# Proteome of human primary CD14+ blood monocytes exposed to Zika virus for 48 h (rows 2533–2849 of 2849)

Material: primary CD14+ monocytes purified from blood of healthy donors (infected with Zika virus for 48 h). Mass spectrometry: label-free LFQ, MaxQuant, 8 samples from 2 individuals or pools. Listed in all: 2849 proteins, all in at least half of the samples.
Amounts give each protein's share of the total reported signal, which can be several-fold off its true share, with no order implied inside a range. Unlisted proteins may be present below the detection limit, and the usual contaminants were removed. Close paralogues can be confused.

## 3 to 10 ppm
- 4-aminobutyrate aminotransferase, mitochondrial (ABAT)
- Acyl-coenzyme A thioesterase 2, mitochondrial (ACOT2/ACOT1)
- Medium-chain acyl-CoA ligase ACSF2, mitochondrial (ACSF2)
- Cytosolic carboxypeptidase 1 (AGTPBP1)
- A-kinase anchor protein 13 (AKAP13)
- Aldo-keto reductase family 1 member C3 (AKR1C3)
- Delta-1-pyrroline-5-carboxylate synthase (ALDH18A1)
- Dol-P-Man:Man(7)GlcNAc(2)-PP-Dol alpha-1,6-mannosyltransferase (ALG12)
- Dol-P-Man:Man(5)GlcNAc(2)-PP-Dol alpha-1,3-mannosyltransferase (ALG3)
- Polyunsaturated fatty acid lipoxygenase ALOX15B (ALOX15B)
- Anaphase-promoting complex subunit 4 (ANAPC4)
- AP-5 complex subunit beta-1 (AP5B1)
- DNA dC->dU-editing enzyme APOBEC-3G (APOBEC3G)
- Rho GTPase-activating protein 18 (ARHGAP18)
- Rho guanine nucleotide exchange factor 7 (ARHGEF7)
- Arylsulfatase A (ARSA)
- Activating signal cointegrator 1 complex subunit 2 (ASCC2)
- Probable bifunctional dTTP/UTP pyrophosphatase/methyltransferase protein (ASMTL)
- Plasma membrane calcium-transporting ATPase 4 (ATP2B4)
- V-type proton ATPase 116 kDa subunit a 2 (ATP6V0A2)
- Late secretory pathway protein AVL9 homolog (AVL9)
- Galactosylgalactosylxylosylprotein 3-beta-glucuronosyltransferase 3 (B3GAT3)
- Bcl-2-associated transcription factor 1 (BCLAF1)
- TATA-binding protein-associated factor 172 (BTAF1)
- Transcription factor BTF3 homolog 4 (BTF3L4)
- Protein Njmu-R1 (C17orf75)
- Calcium/calmodulin-dependent protein kinase type II subunit delta (CAMK2D/CAMK2A/CAMK2B)
- Calpain-7 (CAPN7)
- Caprin-1 (CAPRIN1)
- Caspase recruitment domain-containing protein 19 (CARD19)
- Probable cysteine--tRNA ligase, mitochondrial (CARS2)
- Caspase-7 (CASP7)
- Core-binding factor subunit beta (CBFB)
- CD2-associated protein (CD2AP)
- Cell division cycle protein 23 homolog (CDC23)
- Choline/ethanolaminephosphotransferase 1 (CEPT1)
- Ceramide synthase 5 (CERS5)
- Anamorsin (CIAPIN1)
- CDGSH iron-sulfur domain-containing protein 1 (CISD1)
- Cytoskeleton-associated protein 5 (CKAP5)
- Methylosome subunit pICln (CLNS1A)
- Complement receptor type 1 (CR1)
- Chondroitin sulfate N-acetylgalactosaminyltransferase 2 (CSGALNACT2)
- Casein kinase I isoform gamma-2 (CSNK1G2/CSNK1G1/CSNK1G3)
- Carboxy-terminal domain RNA polymerase II polypeptide A small phosphatase 1 (CTDSP1/CTDSPL)
- Cullin-4A (CUL4A)
- Uncharacterized protein CXorf38 (CXorf38)
- Cytoplasmic FMR1-interacting protein 2 (CYFIP2)
- Lipoamide acyltransferase component of branched-chain alpha-keto acid dehydrogenase complex, mitochondrial (DBT)
- Probable ATP-dependent RNA helicase DDX23 (DDX23)
- Probable ATP-dependent RNA helicase DDX41 (DDX41)
- Probable ATP-dependent RNA helicase DDX60 (DDX60)
- DENN domain-containing protein 1C (DENND1C)
- DENN domain-containing protein 3 (DENND3)
- DENN domain-containing protein 4C (DENND4C)
- Diacylglycerol O-acyltransferase 1 (DGAT1)
- Dehydrogenase/reductase SDR family member 1 (DHRS1)
- Polyprenol dehydrogenase (DHRSX)
- ATP-dependent RNA helicase DHX30 (DHX30)
- Exosome complex exonuclease RRP44 (DIS3)
- Deoxyribonuclease-1-like 1 (DNASE1L1)
- Deoxyribonuclease-2-alpha (DNASE2)
- Dedicator of cytokinesis protein 5 (DOCK5)
- Dolichyldiphosphatase 1 (DOLPP1)
- Protein DOP1B (DOP1B)
- EH domain-binding protein 1-like protein 1 (EHBP1L1)
- Eukaryotic translation initiation factor 3 subunit J (EIF3J)
- Eukaryotic translation initiation factor 4B (EIF4B)
- Elongator complex protein 2 (ELP2)
- Elongator complex protein 3 (ELP3)
- Echinoderm microtubule-associated protein-like 2 (EML2)
- Endoplasmic reticulum-Golgi intermediate compartment protein 2 (ERGIC2)
- Exocyst complex component 6 (EXOC6)
- Exocyst complex component 7 (EXOC7)
- Exocyst complex component 8 (EXOC8)
- Exosome complex component RRP4 (EXOSC2)
- FAS-associated death domain protein (FADD)
- Protein FAM98A (FAM98A)
- F-box only protein 6 (FBXO6)
- F-box only protein 7 (FBXO7)
- FH1/FH2 domain-containing protein 1 (FHOD1)
- FAD synthase (FLAD1)
- Fucose-1-phosphate guanylyltransferase (FPGT)
- Alpha-ketoglutarate-dependent dioxygenase FTO (FTO)
- Glucose-6-phosphatase 3 (G6PC3)
- Galactocerebrosidase (GALC)
- N-acetylgalactosamine kinase (GALK2)
- Glycerophosphodiester phosphodiesterase 1 (GDE1)
- Elongation factor G, mitochondrial (GFM1)
- ADP-ribosylation factor-binding protein GGA1 (GGA1)
- GTPase IMAP family member 2 (GIMAP2)
- Glomulin (GLMN)
- Glutaminase kidney isoform, mitochondrial (GLS)
- Dihydroxyacetone phosphate acyltransferase (GNPAT)
- Aspartate aminotransferase, cytoplasmic (GOT1)
- Progranulin (GRN)
- Glycogen synthase kinase-3 alpha (GSK3A)
- Holocytochrome c-type synthase (HCCS)
- Protein deacetylase HDAC6 (HDAC6)
- 5'-deoxynucleotidase HDDC2 (HDDC2)
- HEAT repeat-containing protein 1 (HEATR1)
- HEAT repeat-containing protein 3 (HEATR3)
- Hepatocyte growth factor-regulated tyrosine kinase substrate (HGS)
- Protein Hikeshi (HIKESHI)
- Huntingtin-interacting protein 1 (HIP1)
- HLA class I histocompatibility antigen, A alpha chain (HLA-A)
- HLA class II histocompatibility antigen, DQ alpha 2 chain (HLA-DQA2)
- Porphobilinogen deaminase (HMBS)
- 3-keto-steroid reductase/17-beta-hydroxysteroid dehydrogenase 7 (HSD17B7)
- Indoleamine 2,3-dioxygenase 1 (IDO1)
- Inhibitor of nuclear factor kappa-B kinase-interacting protein (IKBIP)
- Integrator complex subunit 10 (INTS10)
- Integrator complex subunit 2 (INTS2)
- Integrator complex subunit 4 (INTS4)
- Integrator complex subunit 5 (INTS5)
- Integrator complex subunit 7 (INTS7)
- Importin-11 (IPO11)
- Importin-4 (IPO4)
- Importin-8 (IPO8)
- Isochorismatase domain-containing protein 1 (ISOC1)
- ER lumen protein-retaining receptor 1 (KDELR1)
- Kinesin-like protein KIF23 (KIF23)
- Importin subunit alpha-7 (KPNA6/KPNA5)
- La-related protein 1 (LARP1)
- Ribosomal biogenesis protein LAS1L (LAS1L)
- Lipid droplet-associated hydrolase (LDAH)
- Lysosomal-trafficking regulator (LYST)
- Alpha-mannosidase 2x (MAN2A2)
- Serine/threonine-protein kinase MARK2 (MARK2)
- MAP/microtubule affinity-regulating kinase 3 (MARK3)
- MTOR-associated protein MEAK7 (MEAK7)
- Mediator of RNA polymerase II transcription subunit 23 (MED23)
- Mediator of RNA polymerase II transcription subunit 24 (MED24)
- Protein MON2 homolog (MON2)
- MORC family CW-type zinc finger protein 3 (MORC3)
- Large ribosomal subunit protein uL1m (MRPL1)
- Large ribosomal subunit protein bL28m (MRPL28)
- Small ribosomal subunit protein uS9m (MRPS9)
- DNA mismatch repair protein Msh6 (MSH6)
- NADH-ubiquinone oxidoreductase chain 2 (MT-ND2)
- Myotubularin (MTM1)
- Metaxin-1 (MTX1)
- Metaxin-2 (MTX2)
- Myb-binding protein 1A (MYBBP1A)
- MYG1 exonuclease (MYG1)
- Myosin-15 (MYH15)
- N-acylethanolamine-hydrolyzing acid amidase (NAAA)
- Alpha-N-acetylglucosaminidase (NAGLU)
- Asparaginyl-tRNA synthetase (NARS2)
- RNA cytidine acetyltransferase (NAT10)
- Nibrin (NBN)
- Nectin-2 (NECTIN2)
- Peptide-N(4)-(N-acetyl-beta-glucosaminyl)asparagine amidase (NGLY1)
- Nipped-B-like protein (NIPBL)
- Nucleoside diphosphate kinase 3 (NME3)
- Nicotinamide/nicotinic acid mononucleotide adenylyltransferase 3 (NMNAT3)
- Nucleolar complex protein 2 homolog (NOC2L)
- Nucleolar protein 9 (NOP9)
- GTPase NRas (NRAS)
- Cancer-related nucleoside-triphosphatase (NTPCR)
- Nucleoporin NUP188 (NUP188)
- Oxysterol-binding protein-related protein 9 (OSBPL9)
- Ubiquitin thioesterase otulin (OTULIN)
- Esterase OVCA2 (OVCA2)
- Pantothenate kinase 2, mitochondrial (PANK2)
- Poly(A) polymerase beta (PAPOLB/PAPOLA)
- Propionyl-CoA carboxylase beta chain, mitochondrial (PCCB)
- Glycerol-3-phosphate phosphatase (PGP)
- Phosphorylase b kinase regulatory subunit alpha, liver isoform (PHKA2)
- GPI-anchor transamidase component PIGU (PIGU)
- Phosphatidylinositol 4,5-bisphosphate 3-kinase catalytic subunit beta isoform (PIK3CB)
- Phosphatidylinositol 4,5-bisphosphate 3-kinase catalytic subunit gamma isoform (PIK3CG)
- 1-phosphatidylinositol 4,5-bisphosphate phosphodiesterase beta-2 (PLCB2)
- 1-phosphatidylinositol 4,5-bisphosphate phosphodiesterase beta-3 (PLCB3)
- 5'-3' exonuclease PLD4 (PLD4)
- Pinin (PNN)
- DNA polymerase delta catalytic subunit (POLD1)
- Polymerase delta-interacting protein 2 (POLDIP2)
- Protoporphyrinogen oxidase (PPOX)
- Serine/threonine-protein phosphatase 2A 56 kDa regulatory subunit alpha isoform (PPP2R5A)
- Serine/threonine-protein phosphatase 2A 56 kDa regulatory subunit epsilon isoform (PPP2R5E)
- Serine/threonine-protein phosphatase 2B catalytic subunit beta isoform (PPP3CB)
- Protein kinase C alpha type (PRKCA)
- Presenilin-2 (PSEN2/PSEN1)
- Tyrosine-protein phosphatase non-receptor type 2 (PTPN2)
- Glutaminyl-peptide cyclotransferase-like protein (QPCTL)
- Transcriptional regulator QRICH1 (QRICH1)
- Ras-related protein Rab-13 (RAB13)
- Ras GTPase-activating protein 1 (RASA1)
- RNA-binding protein 10 (RBM10)
- RNA-binding protein 15 (RBM15)
- REST corepressor 1 (RCOR1/RCOR3/RCOR2)
- Retinol dehydrogenase 14 (RDH14)
- Replication factor C subunit 5 (RFC5)
- Rapamycin-insensitive companion of mTOR (RICTOR)
- mRNA cap guanine-N(7) methyltransferase (RNMT)
- Ribosome production factor 2 homolog (RPF2)
- Ribosomal protein uL30-like (RPL7L1)
- Ribosomal protein eS27-like (RPS27L)
- RRP12-like protein (RRP12)
- RUS family member 1 (RUSF1)
- Myotubularin-related protein 5 (SBF1)
- Protein adenylyltransferase SelO, mitochondrial (SELENOO)
- Antithrombin-III (SERPINC1)
- Serpin H1 (SERPINH1)
- S-phase kinase-associated protein 1 (SKP1)
- Solute carrier family 25 member 35 (SLC25A35)
- Equilibrative nucleoside transporter 1 (SLC29A1)
- Equilibrative nucleoside transporter 3 (SLC29A3)
- Solute carrier family 35 member E1 (SLC35E1)
- SWI/SNF-related matrix-associated actin-dependent regulator of chromatin subfamily A member 2 (SMARCA2)
- Nonsense-mediated mRNA decay factor SMG9 (SMG9)
- Sorting nexin-4 (SNX4)
- Sorting nexin-8 (SNX8)
- C-Jun-amino-terminal kinase-interacting protein 4 (SPAG9)
- Spermatogenesis-associated protein 13 (SPATA13/ARHGEF9/ARHGEF4)
- Protein spinster homolog 3 (SPNS3)
- Sepiapterin reductase (SPR)
- Spectrin alpha chain, non-erythrocytic 1 (SPTAN1)
- Spectrin beta chain, non-erythrocytic 1 (SPTBN1)
- Metalloreductase STEAP4 (STEAP4)
- STE20/SPS1-related proline-alanine-rich protein kinase (STK39)
- ATP-dependent RNA helicase SUPV3L1, mitochondrial (SUPV3L1)
- Surfeit locus protein 1 (SURF1)
- E3 ubiquitin-protein ligase synoviolin (SYVN1)
- Transport and Golgi organization protein 2 homolog (TANGO2)
- TBC1 domain family member 22A (TBC1D22A/TBC1D22B)
- TBC1 domain family member 24 (TBC1D24)
- TBC1 domain family member 9B (TBC1D9B)
- Transducin beta-like protein 3 (TBL3)
- Telomeric repeat-binding factor 2 (TERF2)
- Transferrin receptor protein 1 (TFRC)
- Transforming growth factor beta-1 proprotein (TGFB1)
- Thymocyte nuclear protein 1 (THYN1)
- Nucleolysin TIAR (TIAL1)
- Mitochondrial import inner membrane translocase subunit Tim23 (TIMM23/TIMM23B)
- TIP41-like protein (TIPRL)
- Toll-like receptor 1 (TLR1)
- Transmembrane protein 214 (TMEM214)
- Trimethyllysine dioxygenase, mitochondrial (TMLHE)
- Transmembrane protein with metallophosphoesterase domain (TMPPE)
- Torsin-1A-interacting protein 2 (TOR1AIP2)
- Trafficking protein particle complex subunit 1 (TRAPPC1)
- Trafficking protein particle complex subunit 2B (TRAPPC2B/TRAPPC2)
- E3 ubiquitin-protein ligase TRIM22 (TRIM22)
- Tripartite motif-containing protein 26 (TRIM26)
- Pachytene checkpoint protein 2 homolog (TRIP13)
- tRNA (adenine(58)-N(1))-methyltransferase non-catalytic subunit TRM6 (TRMT6)
- Tetratricopeptide repeat protein 38 (TTC38)
- Tubulin beta-2B chain (TUBB2B/TUBB2A)
- Uroporphyrinogen decarboxylase (UROD)
- Ubiquitin carboxyl-terminal hydrolase 3 (USP3)
- Ubiquitin carboxyl-terminal hydrolase 47 (USP47)
- Spermatogenesis-defective protein 39 homolog (VIPAS39)
- Protein virilizer homolog (VIRMA)
- Intermembrane lipid transfer protein VPS13A (VPS13A)
- Vacuolar protein sorting-associated protein 8 homolog (VPS8)
- Wings apart-like protein homolog (WAPL)
- WASH complex subunit 3 (WASHC3)
- WD repeat-containing protein 81 (WDR81)
- Pre-mRNA-splicing regulator WTAP (WTAP)
- Exportin-5 (XPO5)
- Tyrosine--tRNA ligase, mitochondrial (YARS2)
- Centromere/kinetochore protein zw10 homolog (ZW10)

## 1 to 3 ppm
- ADP-ribosylation factor GTPase-activating protein 2 (ARFGAP2)
- AT-rich interactive domain-containing protein 2 (ARID2)
- Outer mitochondrial transmembrane helix translocase (ATAD1)
- Cysteine protease ATG4C (ATG4C)
- Dual E2 ubiquitin-conjugating enzyme/E3 ubiquitin-protein ligase BIRC6 (BIRC6)
- C2 domain-containing protein 5 (C2CD5)
- Caspase recruitment domain-containing protein 6 (CARD6)
- Caspase-10 (CASP10)
- ATP-dependent clpX-like chaperone, mitochondrial (CLPX)
- Heme A synthase COX15 (COX15)
- Carboxypeptidase M (CPM)
- Ceramide-1-phosphate transfer protein (CPTP)
- DnaJ homolog subfamily C member 9 (DNAJC9)
- Fibronectin type-III domain-containing protein 3A (FNDC3A)
- Focadhesin (FOCAD)
- Glutathione S-transferase Mu 3 (GSTM3)
- General transcription factor IIH subunit 4 (GTF2H4)
- Inositol polyphosphate 1-phosphatase (INPP1)
- Integrator complex subunit 14 (INTS14)
- Integrator complex subunit 15 (INTS15)
- Interferon-stimulated gene 20 kDa protein (ISG20)
- Junction plakoglobin (JUP)
- Galectin-12 (LGALS12)
- Mitogen-activated protein kinase 9 (MAPK9/MAPK10)
- Microtubule-associated serine/threonine-protein kinase 3 (MAST3)
- Molybdate-anion transporter (MFSD5)
- Monoglyceride lipase (MGLL)
- Large ribosomal subunit protein uL15m (MRPL15)
- E3 ubiquitin-protein ligase MYCBP2 (MYCBP2)
- Unconventional myosin-Va (MYO5A)
- Condensin complex subunit 1 (NCAPD2)
- Putative pyridoxal-dependent decarboxylase domain-containing protein 2 (PDXDC2P/PDXDC1)
- Peroxisomal membrane protein PEX16 (PEX16)
- Prostaglandin reductase 3 (PTGR3)
- Phosphatidylglycerophosphatase and protein-tyrosine phosphatase 1 (PTPMT1)
- Ras-related protein Rab-9A (RAB9A)
- Retinoblastoma-associated protein (RB1)
- Retinol dehydrogenase 13 (RDH13)
- Rho-related GTP-binding protein RhoC (RHOC)
- E3 ubiquitin-protein ligase BRE1A (RNF20/RNF40)
- SCY1-like protein 2 (SCYL2)
- Serine/threonine-protein kinase 11-interacting protein (STK11IP)
- Testis-expressed protein 264 (TEX264)
- Cytotoxic granule associated RNA binding protein TIA1 (TIA1)
- Mitochondrial import receptor subunit TOM7 homolog (TOMM7)
- Tuberin (TSC2)
- Tetratricopeptide repeat protein 7A (TTC7A)
- WD repeat-containing protein 7 (WDR7)
- Exportin-4 (XPO4)
- Zinc finger protein 385A (ZNF385A)

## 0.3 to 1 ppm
- Integrator complex subunit 9 (INTS9)
- L-2-hydroxyglutarate dehydrogenase, mitochondrial (L2HGDH)
- Regulator of nonsense transcripts 2 (UPF2)